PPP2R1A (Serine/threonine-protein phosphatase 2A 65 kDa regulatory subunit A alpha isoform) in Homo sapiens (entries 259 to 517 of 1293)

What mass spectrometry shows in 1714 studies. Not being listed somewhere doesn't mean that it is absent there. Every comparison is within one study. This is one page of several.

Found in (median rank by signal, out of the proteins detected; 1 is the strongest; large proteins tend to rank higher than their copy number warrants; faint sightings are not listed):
• iPS cells	#220 of 3400 (5 studies, 140 to 330)
• JHOC-5 cells	#320 of 6900 (2 studies)
• Ramos cells	#260 of 4500 (5 studies, 220 to 360)
• DKFZ-BT40 cells	#290 of 5600 (1 study)
• T-REx-293 cells	#320 of 7100 (2 studies, 160 to 490)
• adrenal medulla	#190 of 2400 (1 study)
• regulatory T cells	#220 of 3100 (1 study)
• KBM-7 cells	#340 of 7500 (1 study)
• THP-1 cells (Homo sapiens with Mycobacterium marinum)	#210 of 3100 (1 study)
• mature monocyte-derived dendritic cells (Homo sapiens with human herpesvirus 1)	#240 of 3800 (1 study)
• MOLM-13 cells	#270 of 4800 (4 studies, 160 to 710)
• BT40 cells	#260 of 4600 (1 study)
• SK-MEL-28 cells	#330 of 7000 (2 studies, 200 to 450)
• monocyte-derived mature dendritic cells (Homo sapiens with Human alphaherpesvirus 2)	#240 of 3900 (1 study)
• renal proximal tubular epithelial cells	#340 of 7500 (1 study)
• pericytes (Homo sapiens with Human immunodeficiency virus 1 with Severe acute respiratory syndrome coronavirus 2)	#320 of 6500 (1 study)
• A431 cells	#310 of 6200 (4 studies, 240 to 670)
• HFFF2 cells (Homo sapiens with Human betaherpesvirus 5)	#320 of 6800 (1 study)
• pheochromocytoma cells	#240 of 3600 (1 study)
• A549 cells	#310 of 6200 (33 studies, middle half 220 to 400)
• coronary artery smooth muscle cells	#240 of 3600 (2 studies, 230 to 240)
• U937 cells	#290 of 5400 (6 studies, 170 to 580)
• embryonic stem cells	#330 of 7100 (6 studies, 160 to 540)
• Caco-2 cells (Homo sapiens with Severe acute respiratory syndrome coronavirus 2)	#280 of 5100 (4 studies, 240 to 300)
• hTERT-BJ-5ta fibroblasts	#190 of 2300 (1 study)
• A549 cells (Homo sapiens with Influenza A virus)	#330 of 7100 (4 studies, 170 to 740)
• A549 cells (Homo sapiens with Severe acute respiratory syndrome coronavirus 2)	#250 of 4100 (4 studies, 190 to 320)
• 786-O cells	#160 of 1600 (1 study)
• NB1 cells	#360 of 8300 (2 studies, 340 to 390)
• iPSC-derived midbrain progenitor cells	#330 of 6700 (1 study)
• conventional CD4+ T cells	#220 of 3000 (1 study)
• left atrium	#290 of 5300 (1 study)
• WPMY-1 cells	#220 of 3100 (1 study)
• brainstem	#260 of 4000 (1 study)
• SW480 cells	#320 of 6500 (9 studies, middle half 270 to 410)
• myoblasts (Homo sapiens with Zika virus)	#230 of 3300 (1 study)
• ovarian tumor	#350 of 7300 (3 studies, 250 to 420)
• U2OS cells	#280 of 4800 (20 studies, middle half 190 to 380)
• HFF-1 cells	#280 of 4700 (4 studies, 170 to 430)
• MV4-11 cells	#320 of 6300 (6 studies, 150 to 460)
• A1847 cells	#270 of 4400 (1 study)
• lymphoblastoid cells	#240 of 3600 (2 studies, 210 to 280)
• SK-N-BE(2) cells	#330 of 6600 (2 studies, 210 to 450)
• DLD-1 cells	#250 of 3800 (9 studies, middle half 220 to 260)
• iPSC-derived neural stem cells	#160 of 1500 (1 study)
• BEAS-2B cells	#290 of 5100 (2 studies, 220 to 370)
• IMR-32 cells	#230 of 3200 (1 study)
• cerebral organoids	#320 of 6100 (7 studies, 170 to 950)
• lung tumor	#280 of 4700 (5 studies, 210 to 580)
• MEL202 R625G-DEG cells	#360 of 7900 (1 study)
• colon mucosa	#250 of 3700 (4 studies, 240 to 400)
• acute myeloid leukemia cells	#270 of 4300 (1 study)
• MDA-MB-231 cells	#270 of 4100 (40 studies, middle half 210 to 400)
• LOUCY cells	#250 of 3600 (1 study)
• SNU-C5 cells (Homo sapiens with Escherichia coli)	#390 of 9100 (1 study)
• HPB-ALL cells	#240 of 3200 (1 study)
• foreskin fibroblasts	#230 of 3000 (3 studies, 180 to 360)
• AGS cells	#300 of 5300 (3 studies, 280 to 320)
• JSQ-3 cells	#240 of 3300 (1 study)
• iPSC-derived cardiomyocytes	#280 of 4600 (8 studies, middle half 220 to 340)
• BT-549 cells	#320 of 5900 (4 studies, 260 to 390)
• fibroblasts (Homo sapiens with human cytomegalovirus)	#340 of 6600 (1 study)
• DAOY cells	#320 of 5900 (2 studies, 300 to 340)
• dental pulp stem cells	#280 of 4400 (1 study)
• umbilical cord blood	#200 of 2200 (1 study)
• brain	#260 of 3800 (5 studies, 150 to 300)
• NALM-6 cells	#380 of 8100 (1 study)
• HEK293T cells (Homo sapiens with Severe acute respiratory syndrome coronavirus 2)	#300 of 5200 (1 study)
• right atrium	#300 of 5200 (2 studies, 270 to 340)
• Ishikawa cells	#310 of 5400 (2 studies, 290 to 320)
• SK-N-SH cells	#240 of 3300 (1 study)
• bone marrow stromal cells	#220 of 2800 (2 studies, 210 to 240)
• RPE1 cells	#230 of 3000 (6 studies, 120 to 280)
• PEER cells	#240 of 3400 (1 study)
• left ventricle	#300 of 5000 (5 studies, 250 to 380)
• myoblasts	#220 of 2700 (2 studies, 210 to 220)
• PSN1 cells	#400 of 8900 (1 study)
• CD4+CCR6+ T cells	#300 of 5000 (1 study)
• dentate gyrus	#300 of 4900 (1 study)
• NCI-H838 cells	#240 of 3100 (1 study)
• right ventricle myocardium	#220 of 2600 (1 study)
• bronchial epithelial cells	#260 of 3600 (2 studies, 170 to 340)
• skin organoid epidermis	#360 of 7100 (1 study)
• HEL cells	#310 of 5500 (1 study)
• mature monocyte-derived dendritic cells	#260 of 3800 (1 study)
• jejunal enterocytes	#330 of 6200 (1 study)
• A-498 cells	#310 of 5300 (2 studies, 310 to 320)
• H226 cells	#240 of 3100 (1 study)
• pericytes (Homo sapiens with Severe acute respiratory syndrome coronavirus 2)	#340 of 6500 (1 study)
• hTERT RPE-1 cells	#360 of 7100 (3 studies, 350 to 610)
• pancreatic islets	#290 of 4700 (3 studies, 230 to 680)
• HFFF-TERT fibroblasts (Homo sapiens with Human betaherpesvirus 5)	#360 of 7000 (2 studies, 260 to 460)
• SEM cells	#390 of 8100 (1 study)
• Caco-2 cells	#290 of 4500 (7 studies, 190 to 570)
• IGROV1 cells	#310 of 5200 (1 study)
• reticulocytes	#150 of 1200 (1 study)
• SW1710 cells	#220 of 2500 (1 study)
• SW620 cells	#310 of 5000 (6 studies, 260 to 720)
• LS180 cells	#460 of 11000 (1 study)
• P12-ICHIKAWA cells	#250 of 3300 (1 study)
• HUVEC	#340 of 6000 (7 studies, 270 to 670)
• LPS141 cells	#360 of 6600 (1 study)
• MEG-01 cells	#380 of 7300 (2 studies, 320 to 440)
• colorectal cancer organoids	#300 of 4600 (4 studies, 260 to 480)
• jejunal mucosa	#360 of 6400 (1 study)
• SeAx cells	#260 of 3500 (1 study)
• OPM-2 cells	#400 of 8100 (1 study)
• TIG-3 cells	#360 of 6700 (1 study)
• T24 cells	#290 of 4400 (4 studies, 230 to 1300)
• skin-derived mast cells	#280 of 4100 (1 study)
• coronary artery endothelial cells	#280 of 3900 (4 studies, 110 to 350)
• SK-MEL-239 cells	#300 of 4700 (1 study)
• Calu-3 cells	#380 of 7400 (2 studies, 330 to 440)
• peripheral blood leukemia cells	#340 of 5600 (3 studies, 320 to 460)
• head and neck squamous cell carcinoma tumor	#430 of 9200 (1 study)
• D283 Med cells	#440 of 9600 (1 study)
• pancreatic cancer cell lines	#260 of 3500 (1 study)
• iPSC-derived neural stem cells (Homo sapiens with Zika virus)	#170 of 1500 (1 study)
• SK-MEL-2 cells	#360 of 6600 (1 study)
• Hs68 cells	#150 of 1200 (1 study)
• triple-negative breast cancer cells	#220 of 2300 (1 study)
• luminal progenitor cells	#340 of 5800 (1 study)
• motor cortex	#250 of 3000 (1 study)
• SW48 cells	#260 of 3400 (1 study)
• high-grade glioma	#270 of 3500 (2 studies, 240 to 300)
• A431/CCKBR cells	#270 of 3500 (1 study)
• HPNE cells	#320 of 4900 (1 study)
• monocyte-derived mature dendritic cells	#280 of 3900 (1 study)
• RPTEC/TERT1 cells	#260 of 3300 (2 studies, 240 to 290)
• iPSC-derived endothelial cells	#370 of 6700 (1 study)
• jejunal enteroids	#380 of 6700 (1 study)
• SK-OV-3 cells	#290 of 3900 (5 studies, 140 to 920)
• embryoid bodies	#390 of 7200 (1 study)
• OMM2.5 cells	#260 of 3400 (1 study)
• SK-N-SH cells (Homo sapiens with Japanese encephalitis virus)	#260 of 3200 (1 study)
• mesenchymal stem cells	#320 of 4800 (4 studies, 230 to 960)
• HCCLM3 cells	#350 of 5800 (1 study)
• RMG-1 cells	#230 of 2500 (1 study)
• aortic endothelial cells	#360 of 6100 (2 studies, 300 to 420)
• midbrain organoids	#310 of 4400 (2 studies, 120 to 490)
• skin fibroblasts	#300 of 4100 (9 studies, middle half 290 to 440)
• H4 neuroglioma cells	#270 of 3500 (1 study)
• ChiPS4 cells	#290 of 3900 (1 study)
• synovial fibroblasts	#300 of 4100 (2 studies, 170 to 430)
• MRC-5 cells	#280 of 3500 (3 studies, 130 to 420)
• HaCaT cells (Homo sapiens with Human alphaherpesvirus 1)	#360 of 5800 (1 study)
• brainstem organoids	#260 of 3000 (1 study)
• CCRF-CEM cells	#280 of 3600 (1 study)
• retina	#300 of 4100 (2 studies, 230 to 370)
• HSB-2 cells	#270 of 3300 (1 study)
• PeTa cells	#280 of 3700 (1 study)
• ARPE-19 cells	#380 of 6600 (2 studies, 330 to 430)
• BE(2)-C cells	#350 of 5400 (2 studies, 260 to 430)
• mature monocyte-derived dendritic cells (Homo sapiens with human herpesvirus 2)	#290 of 3800 (1 study)
• glioblastoma cells	#280 of 3600 (7 studies, 210 to 470)
• prostate cancer organoids	#400 of 7100 (1 study)
• medulla oblongata	#260 of 2900 (1 study)
• Huh1 cells	#360 of 5900 (2 studies, 190 to 530)
• OVCAR-8 cells	#370 of 6000 (3 studies, 180 to 530)
• SK-N-BE(2)-C cells	#330 of 4700 (1 study)
• testis	#300 of 3900 (2 studies, 260 to 330)
• MM.1S cells	#360 of 5600 (8 studies, middle half 290 to 460)
• hCMEC/D3 cells	#350 of 5500 (2 studies, 130 to 580)
• SK-N-SH cells (Homo sapiens with West Nile virus)	#270 of 3200 (1 study)
• JJN-3 cells	#440 of 8400 (1 study)
• Huh7 xenograft tumor (Homo sapiens with Mus musculus)	#320 of 4400 (1 study)
• SF188 cells	#250 of 2800 (1 study)
• MCF7 cells	#310 of 4100 (38 studies, middle half 240 to 360)
• granulosa cells	#300 of 4000 (4 studies, 110 to 640)
• Patu-T cells	#250 of 2800 (1 study)
• stem cell-derived islets	#330 of 4700 (1 study)
• bone marrow mesenchymal progenitor cells	#280 of 3500 (1 study)
• K562 cells	#370 of 5900 (24 studies, middle half 310 to 550)
• A375 cells	#360 of 5500 (15 studies, middle half 230 to 520)
• bladder cancer cell lines	#340 of 4900 (1 study)
• iPSC-derived neural stem cells (Homo sapiens with Dengue virus)	#190 of 1500 (1 study)
• HPDE cells	#240 of 2500 (1 study)
• LNCaP-abl cells	#210 of 1900 (1 study)
• iPSC-derived cortical neurons	#360 of 5500 (2 studies, 320 to 400)
• 451Lu cells	#310 of 4000 (1 study)
• iPSC-derived midbrain dopaminergic neurons	#400 of 6800 (2 studies, 280 to 530)
• VM-Cub-1 cells	#240 of 2400 (1 study)
• CHLA-266 cells	#260 of 2700 (1 study)
• prefrontal cortex	#200 of 1600 (3 studies, 170 to 250)
• CD3+ T cells	#270 of 3100 (1 study)
• SUIT-2 cells	#240 of 2300 (2 studies, 210 to 260)
• VCaP cells	#390 of 6300 (2 studies, 270 to 510)
• HMC3 cells	#440 of 8100 (2 studies, 200 to 680)
• CD34+ hematopoietic stem/progenitor cells	#410 of 7000 (1 study)
• SiHa cells (Homo sapiens with Human papillomavirus type 16)	#310 of 3900 (1 study)
• Merkel cell carcinoma xenograft tumor (Homo sapiens with Mus musculus)	#510 of 11000 (1 study)
• A2780 cells	#390 of 6100 (4 studies, 270 to 450)
• cultured breast cell line	#420 of 6900 (1 study)
• astrocytes (Homo sapiens with Severe acute respiratory syndrome coronavirus 2)	#370 of 5600 (1 study)
• LUHMES cells	#340 of 4700 (2 studies, 320 to 370)
• KM12 cells	#370 of 5500 (2 studies, 330 to 420)
• air-liquid interface bronchial epithelial cultures (Homo sapiens with Rhinovirus C)	#220 of 1900 (1 study)
• nasal epithelium ALI culture	#330 of 4300 (1 study)
• iPSC-derived cardioids	#340 of 4600 (1 study)
• meibomian gland carcinoma cells	#310 of 3800 (1 study)
• KMS-34 cells	#350 of 4700 (1 study)
• MelJuSo cells	#360 of 5000 (2 studies, 240 to 480)
• HMEC-1 cells	#300 of 3300 (1 study)
• HPAF-II cells	#270 of 2700 (3 studies, 200 to 280)
• glioblastoma stem cells	#280 of 2900 (2 studies, 200 to 350)
• MSTO-211H spheroids	#98 of 360 (1 study)
• HSMM-C3 cells	#330 of 4100 (1 study)
• peripheral blood mononuclear cells	#400 of 5900 (5 studies, 280 to 570)
• U251 cells	#380 of 5400 (3 studies, 130 to 410)
• leukemic stem/progenitor cells	#460 of 7800 (1 study)
• Burkitt lymphoma tumor	#360 of 4900 (1 study)
• LX-2 cells	#440 of 7300 (2 studies, 240 to 650)
• monocytes (Homo sapiens with Zika virus)	#280 of 2800 (1 study)
• monocytes	#280 of 2900 (4 studies, 190 to 610)
• SNU-423 cells	#420 of 6600 (1 study)
• nasal epithelium ALI culture (Homo sapiens with Severe acute respiratory syndrome coronavirus 2)	#340 of 4300 (1 study)
• hepatic stellate cells	#420 of 6400 (1 study)
• KM12L4a cells	#390 of 5600 (1 study)
• pluripotent stem cells	#400 of 5600 (1 study)
• SK-HEP-1 cells	#320 of 3600 (1 study)
• peripheral blood leukocytes	#340 of 4100 (1 study)
• epidermis of skin equivalent	#320 of 3700 (1 study)
• MOLT-16 cells	#300 of 3400 (1 study)
• osteosarcoma cells	#440 of 7100 (1 study)
• Huh7 cells (Homo sapiens with Severe acute respiratory syndrome coronavirus 2)	#400 of 5900 (2 studies, 280 to 530)
• SUP-T1 cells	#270 of 2700 (2 studies, 190 to 360)
• NLF cells	#320 of 3600 (1 study)
• HEK293A cells	#350 of 4400 (1 study)
• cardiac organoids	#380 of 5200 (2 studies, 340 to 430)
• mobilized peripheral blood CD34+ cells	#480 of 8300 (1 study)
• Hs 766T cells	#260 of 2400 (2 studies, 200 to 320)
• MKN cells	#250 of 2200 (1 study)
• SNU-C5 cells	#480 of 8000 (1 study)
• KYSE-270 cells	#480 of 8300 (1 study)
• skeletal muscle myotubes	#310 of 3400 (2 studies, 180 to 450)
• HFFF2 cells	#440 of 6700 (1 study)
• THP-1 macrophages (Homo sapiens with Vaccinia virus)	#450 of 7200 (1 study)
• HMy2.C1R cells	#470 of 7700 (1 study)
• C-28/I2 cells	#330 of 3800 (1 study)
• Purkinje cells	#310 of 3400 (1 study)
• osteoblasts	#450 of 7100 (1 study)
• H1299 cells	#460 of 7300 (3 studies, 380 to 460)
• chronic lymphocytic leukemia cells	#330 of 3800 (3 studies, 220 to 480)
• colon submucosa/wall	#300 of 3000 (1 study)
• CD34+ bone marrow cells	#340 of 4100 (1 study)
• HBLAK cells	#260 of 2400 (1 study)
• urinary bladder	#300 of 3100 (2 studies, 120 to 480)
• SUM159PT cells	#400 of 5600 (6 studies, 330 to 720)
• mitral valve	#290 of 3000 (1 study)
• THP-1 cells	#360 of 4400 (18 studies, middle half 220 to 480)
• low-grade serous ovarian carcinoma cell lines	#400 of 5500 (1 study)
• pericytes	#440 of 6500 (1 study)
• HPAC cells	#270 of 2400 (3 studies, 230 to 280)
• LNCaP AI cells	#450 of 6700 (1 study)
• aortic smooth muscle cells	#390 of 5300 (1 study)
• CaOV3 cells	#390 of 5000 (1 study)
• CFPAC-1 cells	#250 of 2200 (2 studies, 220 to 290)
• HepG2 cells	#420 of 5800 (21 studies, middle half 340 to 620)
• LGG275 astrocytoma cells	#400 of 5300 (1 study)